GLYMA_06G093600 (Peptidase A1 domain-containing protein), Glycine max

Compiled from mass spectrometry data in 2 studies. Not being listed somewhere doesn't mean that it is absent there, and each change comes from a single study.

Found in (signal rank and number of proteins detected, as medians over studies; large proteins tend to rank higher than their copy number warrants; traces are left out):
- root [#460 of 5500 (1 study)]
- alternative protein food [#2800 of 4300 (1 study)]

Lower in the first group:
- roots including hypocotyl of 4-day-old soybean seedlings, cultivar Enrei; flooding (2 days) vs non-flooded, in wild type: 1.7x (n=3)